# HVO_1172 (GalE family epimerase/dehydratase), Haloferax volcanii

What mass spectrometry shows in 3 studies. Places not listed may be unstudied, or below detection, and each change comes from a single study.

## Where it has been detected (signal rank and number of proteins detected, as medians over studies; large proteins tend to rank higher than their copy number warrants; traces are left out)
* cultured cells — no. 600 of 2100 (2 studies, 540 to 670)

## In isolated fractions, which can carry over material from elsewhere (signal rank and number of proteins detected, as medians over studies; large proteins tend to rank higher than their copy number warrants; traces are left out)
* cultured cells, soluble fraction — no. 160 of 2200 (1 study)
* cultured cells, membranes — no. 300 of 2200 (1 study)